== LOC100425407 – Aminoacylase-1, Macaca mulatta [A0A1D5R0H2] ==

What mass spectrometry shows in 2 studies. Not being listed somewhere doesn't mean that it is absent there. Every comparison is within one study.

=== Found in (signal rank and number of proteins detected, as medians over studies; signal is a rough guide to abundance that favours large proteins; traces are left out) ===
  skeletal muscle; rank 480 of 2000 (1 study)
  seminal plasma; rank 780 of 1600 (1 study)
  cecum; rank 1600 of 6500 (1 study)
  pituitary gland; rank 1700 of 7200 (1 study)
  hippocampus; rank 2200 of 5800 (1 study)
  aortic arch; rank 2100 of 4800 (1 study)
  kidney; rank 2400 of 5900 (1 study)